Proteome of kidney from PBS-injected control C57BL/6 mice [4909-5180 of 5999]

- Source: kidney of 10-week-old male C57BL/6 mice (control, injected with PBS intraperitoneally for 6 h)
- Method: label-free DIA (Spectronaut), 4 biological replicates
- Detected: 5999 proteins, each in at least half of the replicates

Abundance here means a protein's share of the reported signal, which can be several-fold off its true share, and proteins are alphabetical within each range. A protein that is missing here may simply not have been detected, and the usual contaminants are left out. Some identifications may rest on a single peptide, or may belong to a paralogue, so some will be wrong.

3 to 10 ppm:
- Abitram, Protein Abitram
- Acp5, Tartrate-resistant acid phosphatase type 5
- Adam9, Disintegrin and metalloproteinase domain-containing protein 9
- Adck2, Uncharacterized aarF domain-containing protein kinase 2
- Adgrl2, Adhesion G protein-coupled receptor L2
- Alg3, Dol-P-Man:Man(5)GlcNAc(2)-PP-Dol alpha-1,3-mannosyltransferase
- Anapc1, Anaphase-promoting complex subunit 1
- Anapc5, Anaphase-promoting complex subunit 5
- Ankrd44, Serine/threonine-protein phosphatase 6 regulatory ankyrin repeat subunit B
- Aqp7, Aquaporin-7
- Arhgap25, Rho GTPase-activating protein 25
- Arhgap28, Rho GTPase-activating protein 28
- Arhgap32, Rho GTPase-activating protein 32
- Arid4b, AT-rich interactive domain-containing protein 4B
- Armt1, Damage-control phosphatase ARMT1
- Art4, Ecto-ADP-ribosyltransferase 4
- Asap2, Arf-GAP with SH3 domain, ANK repeat and PH domain-containing protein 2
- Atad2, ATPase family AAA domain-containing protein 2
- Atg2b, Autophagy-related protein 2 homolog B
- Atg5, Autophagy protein 5
- Atp1b2, Sodium/potassium-transporting ATPase subunit beta-2
- Atp6v0c, V-type proton ATPase 16 kDa proteolipid subunit c
- Atp8a1, Phospholipid-transporting ATPase IA
- Atp8b1, Phospholipid-transporting ATPase IC
- Bbs4, BBSome complex member BBS4
- Bclaf3, BCLAF1 and THRAP3 family member 3
- Bnip3, BCL2/adenovirus E1B 19 kDa protein-interacting protein 3
- Borcs5, BLOC-1-related complex subunit 5
- Brix1, Ribosome biogenesis protein BRX1 homolog
- Btf3, Transcription factor BTF3
- C8b, Complement component C8 beta chain
- Capn7, Calpain-7
- Cckar, Cholecystokinin receptor type A
- Cd81, CD81 antigen
- Cdc42ep2, Cdc42 effector protein 2
- Cdk17, Cyclin-dependent kinase 17
- Cdk4, Cyclin-dependent kinase 4
- Cdkal1, Threonylcarbamoyladenosine tRNA methylthiotransferase
- Cfap36, Cilia- and flagella-associated protein 36
- Cfap410, Cilia- and flagella-associated protein 410
- Chd2, Chromodomain-helicase-DNA-binding protein 2
- Clasp1, CLIP-associating protein 1
- Clptm1l, Lipid scramblase CLPTM1L
- Cndp1, Beta-Ala-His dipeptidase
- Coro2a, Coronin-2A
- Creld1, Protein disulfide isomerase Creld1
- Cyb5r4, Cytochrome b5 reductase 4
- Cyp4v2, Cytochrome P450 4V2
- Dach2/Dach1, Dachshund homolog 2
- Dcaf1, DDB1- and CUL4-associated factor 1
- Dcun1d5, DCN1-like protein 5
- Ddx28, Probable ATP-dependent RNA helicase DDX28
- Ddx54, ATP-dependent RNA helicase DDX54
- Dhrs13, Dehydrogenase/reductase SDR family member 13
- Dio1, Type I iodothyronine deiodinase
- Dnaaf10, Dynein axonemal assembly factor 10
- Dnah1, Dynein axonemal heavy chain 1
- Dnai3, Dynein axonemal intermediate chain 3
- Dnajc1, DnaJ homolog subfamily C member 1
- Dnajc25, DnaJ homolog subfamily C member 25
- Dohh, Deoxyhypusine hydroxylase
- Dpysl5, Dihydropyrimidinase-related protein 5
- Edc3, Enhancer of mRNA-decapping protein 3
- Edem3, ER degradation-enhancing alpha-mannosidase-like protein 3
- Efnb1, Ephrin-B1
- Eif2b2, Translation initiation factor eIF2B subunit beta
- Eif2b4, Translation initiation factor eIF2B subunit delta
- Eipr1, EARP and GARP complex-interacting protein 1
- Elmod2, ELMO domain-containing protein 2
- Eloa, Elongin-A
- Epm2aip1, EPM2A-interacting protein 1
- FAM186A, Protein FAM186A
- Fbxo2, F-box only protein 2
- Fgd5, FYVE, RhoGEF and PH domain-containing protein 5
- Fhip1b, FHF complex subunit HOOK-interacting protein 1B
- Fndc3b, Fibronectin type III domain-containing protein 3B
- Fpgs, Folylpolyglutamate synthase, mitochondrial
- Fuca2, Plasma alpha-L-fucosidase
- Gatad2a, Transcriptional repressor p66 alpha
- Gba1, Lysosomal acid glucosylceramidase
- Gdap2, Ganglioside-induced differentiation-associated protein 2
- Gdf15, Growth/differentiation factor 15
- Gid8, Glucose-induced degradation protein 8 homolog
- Glmn, Glomulin
- Gna14, Guanine nucleotide-binding protein subunit alpha-14
- Golga1, Golgin subfamily A member 1
- Gpatch1, G patch domain-containing protein 1
- Gpatch11, G patch domain-containing protein 11
- Gpc6, Glypican-6
- Grb10, Growth factor receptor-bound protein 10
- Grb14, Growth factor receptor-bound protein 14
- Grk5, G protein-coupled receptor kinase 5
- Gtf3c2, General transcription factor 3C polypeptide 2
- Hebp1, Heme-binding protein 1
- Hltf, Helicase-like transcription factor
- Hmgb3, High mobility group protein B3
- Hpf1, Histone PARylation factor 1
- Hps6, BLOC-2 complex member HPS6
- Ift74, Intraflagellar transport protein 74 homolog
- Ift88, Intraflagellar transport protein 88 homolog
- Igfbp4, Insulin-like growth factor-binding protein 4
- Imp3, U3 small nucleolar ribonucleoprotein protein IMP3
- Ints3, Integrator complex subunit 3
- Ints6, Integrator complex subunit 6
- Ipo11, Importin-11
- Irf6, Interferon regulatory factor 6
- Isoc2b, Isochorismatase domain-containing protein 2B
- Itpr3, Inositol 1,4,5-trisphosphate-gated calcium channel ITPR3
- Jmjd1c, Probable JmjC domain-containing histone demethylation protein 2C
- Kazn, Kazrin
- Kct2, Keratinocyte-associated transmembrane protein 2
- Lmod1, Leiomodin-1
- Loxl3, Lysyl oxidase homolog 3
- Lsm2, U6 snRNA-associated Sm-like protein LSm2
- Ltf, Lactotransferrin
- Mak16, Protein MAK16 homolog
- Map1b, Microtubule-associated protein 1B
- Map3k4, Mitogen-activated protein kinase kinase kinase 4
- Map4k4, Mitogen-activated protein kinase kinase kinase kinase 4
- Marchf6, E3 ubiquitin-protein ligase MARCHF6
- Matn2, Matrilin-2
- Mcm2, DNA replication licensing factor MCM2
- Mcmbp, Mini-chromosome maintenance complex-binding protein
- Med16, Mediator of RNA polymerase II transcription subunit 16
- Med28, Mediator of RNA polymerase II transcription subunit 28
- Med30, Mediator of RNA polymerase II transcription subunit 30
- Met, Hepatocyte growth factor receptor
- Mettl1, tRNA (guanine-N(7)-)-methyltransferase
- Mfap4, Microfibril-associated glycoprotein 4
- Mitf/Tfe3/Tfeb/…, Microphthalmia-associated transcription factor
- Mmtag2, Multiple myeloma tumor-associated protein 2 homolog
- Mocos, Molybdenum cofactor sulfurase
- Mogat1, 2-acylglycerol O-acyltransferase 1
- Mon1a, Vacuolar fusion protein MON1 homolog A
- Mpdz, Multiple PDZ domain protein
- Mrpl30, Large ribosomal subunit protein uL30m
- Mrpl55, Large ribosomal subunit protein mL55
- Mtif2, Translation initiation factor IF-2, mitochondrial
- Mtmr6, Phosphatidylinositol-3,5-bisphosphate 3-phosphatase MTMR6
- Mup4, Major urinary protein 4
- Mxra8, Matrix remodeling-associated protein 8
- Myo16, Unconventional myosin-XVI
- Naa16, N-alpha-acetyltransferase 16, NatA auxiliary subunit
- Ncam1, Neural cell adhesion molecule 1
- Necap1, Adaptin ear-binding coat-associated protein 1
- Nelfe, Negative elongation factor E
- Nip7, 60S ribosome subunit biogenesis protein NIP7 homolog
- Nme7, Nucleoside diphosphate kinase homolog 7
- Nmi, N-myc-interactor
- Nop16, Nucleolar protein 16
- Npdc1, Neural proliferation differentiation and control protein 1
- Nphs2, Podocin
- Npr3, Atrial natriuretic peptide receptor 3
- Nxn, Nucleoredoxin
- Oxld1, Oxidoreductase-like domain-containing protein 1
- P01819, Ig heavy chain V region MOPC 141
- Pafah1b2, Platelet-activating factor acetylhydrolase IB subunit alpha2
- Papola, Poly(A) polymerase alpha
- Parp2, Poly [ADP-ribose] polymerase 2
- Patl1, Protein PAT1 homolog 1
- Peak1, Inactive tyrosine-protein kinase PEAK1
- Pes1, Pescadillo homolog
- Pex3, Peroxisomal biogenesis factor 3
- Phospho2, Pyridoxal phosphate phosphatase PHOSPHO2
- Pigb, GPI alpha-1,2-mannosyltransferase 3
- Pigo, GPI ethanolamine phosphate transferase 3, catalytic subunit
- Pik3r5, Phosphoinositide 3-kinase regulatory subunit 5
- Pisd, Phosphatidylserine decarboxylase proenzyme, mitochondrial
- Plek, Pleckstrin
- Plrg1, Pleiotropic regulator 1
- Poglut2, Protein O-glucosyltransferase 2
- Pop4, Ribonuclease P protein subunit p29
- Ppp1r16a, Protein phosphatase 1 regulatory subunit 16A
- Prkca, Protein kinase C alpha type
- Prrc2b, Protein PRRC2B
- Ptcd1, Pentatricopeptide repeat-containing protein 1, mitochondrial
- Ptma, Prothymosin alpha
- Ptpn3, Tyrosine-protein phosphatase non-receptor type 3
- Pwp2, Periodic tryptophan protein 2 homolog
- Pyroxd1, Pyridine nucleotide-disulfide oxidoreductase domain-containing protein 1
- Q91Z58, Uncharacterized protein C6orf132 homolog
- Qrich1, Transcriptional regulator QRICH1
- Qsox2, Sulfhydryl oxidase 2
- Rab11fip1, Rab11 family-interacting protein 1
- Ranbp10, Ran-binding protein 10
- Ranbp3l, Ran-binding protein 3-like
- Rapgef2, Rap guanine nucleotide exchange factor 2
- Rbfa, Putative ribosome-binding factor A, mitochondrial
- Rchy1, RING finger and CHY zinc finger domain-containing protein 1
- Rem1, GTP-binding protein REM 1
- Retreg2, Reticulophagy regulator 2
- Rex1bd, Required for excision 1-B domain-containing protein
- Rfc2, Replication factor C subunit 2
- Rfc3, Replication factor C subunit 3
- Rftn1, Raftlin
- Ric8a, Chaperone Ric-8A
- Rilp, Rab-interacting lysosomal protein
- Rnaseh2a, Ribonuclease H2 subunit A
- Rpap1, RNA polymerase II-associated protein 1
- Rpl21, Large ribosomal subunit protein eL21
- Rprd2, Regulation of nuclear pre-mRNA domain-containing protein 2
- Rps7, Small ribosomal subunit protein eS7
- Rtf1, RNA polymerase-associated protein RTF1 homolog
- Scyl3, Protein-associating with the carboxyl-terminal domain of ezrin
- Serac1, Protein SERAC1
- Setd1a, Histone-lysine N-methyltransferase SETD1A
- Sgms2, Phosphatidylcholine:ceramide cholinephosphotransferase 2
- Sh2b1, SH2B adapter protein 1
- Sh3bp4, SH3 domain-binding protein 4
- Shoc2, Leucine-rich repeat protein SHOC-2
- Shroom4, Protein Shroom4
- Sil1, Nucleotide exchange factor SIL1
- Slc25a28, Mitoferrin-2
- Slc35a3, UDP-N-acetylglucosamine transporter
- Slfn5, Schlafen family member 5
- Smarcc1, SWI/SNF complex subunit SMARCC1
- Snx14, Sorting nexin-14
- Sowahc, Ankyrin repeat domain-containing protein SOWAHC
- Spcs1, Signal peptidase complex subunit 1
- Spg11, Spatacsin
- Spin1, Spindlin-1
- Sppl2a, Signal peptide peptidase-like 2A
- Sqle, Squalene monooxygenase
- Ssu72, RNA polymerase II subunit A C-terminal domain phosphatase SSU72
- Stambp, STAM-binding protein
- Stbd1, Starch-binding domain-containing protein 1
- Stk11ip, Serine/threonine-protein kinase 11-interacting protein
- Stk4, Serine/threonine-protein kinase 4
- Stx12, Syntaxin-12
- Sugp1, SURP and G-patch domain-containing protein 1
- Surf6, Surfeit locus protein 6
- Sytl4, Synaptotagmin-like protein 4
- Taf6, Transcription initiation factor TFIID subunit 6
- Tbc1d15, TBC1 domain family member 15
- Tbck, TBC domain-containing protein kinase-like protein
- Tdrd3, Tudor domain-containing protein 3
- Tfap2a/Tfap2b/Tfap2e, Transcription factor AP-2-alpha
- Thada, tRNA (32-2'-O)-methyltransferase regulator THADA
- Tle4, Transducin-like enhancer protein 4
- Tmem161b, Transmembrane protein 161B
- Tmem59, Transmembrane protein 59
- Tpd52l1, Tumor protein D53
- Trim32, E3 ubiquitin-protein ligase TRIM32
- Trp53i11, Tumor protein p53-inducible protein 11
- Trpm7, Transient receptor potential cation channel subfamily M member 7
- Tsc1, Hamartin
- Tsc22d4, TSC22 domain family protein 4
- Tspan2, Tetraspanin-2
- Ttc27, Tetratricopeptide repeat protein 27
- Tuba8, Tubulin alpha-8 chain
- Tyk2, Non-receptor tyrosine-protein kinase TYK2
- Tyms, Thymidylate synthase
- Ubp1, Upstream-binding protein 1
- Ubr2, E3 ubiquitin-protein ligase UBR2
- Ubr3, E3 ubiquitin-protein ligase UBR3
- Upf2, Regulator of nonsense transcripts 2
- Usf1, Upstream stimulatory factor 1
- Vmac, Vimentin-type intermediate filament-associated coiled-coil protein
- Vps37b, Vacuolar protein sorting-associated protein 37B
- Wdr35, WD repeat-containing protein 35
- Wdr45b, WD repeat domain phosphoinositide-interacting protein 3
- Wdr59, GATOR2 complex protein WDR59
- Wdr74, WD repeat-containing protein 74
- Whr1, Winged helix repair factor 1
- Wipi1, WD repeat domain phosphoinositide-interacting protein 1
- Wwc2, Protein WWC2
- Ythdc2, 3'-5' RNA helicase YTHDC2
- Zbtb17, Zinc finger and BTB domain-containing protein 17
- Zc3h14, Zinc finger CCCH domain-containing protein 14
- Zmym3, Zinc finger MYM-type protein 3
- Zmynd11, Zinc finger MYND domain-containing protein 11
- Zranb2, Zinc finger Ran-binding domain-containing protein 2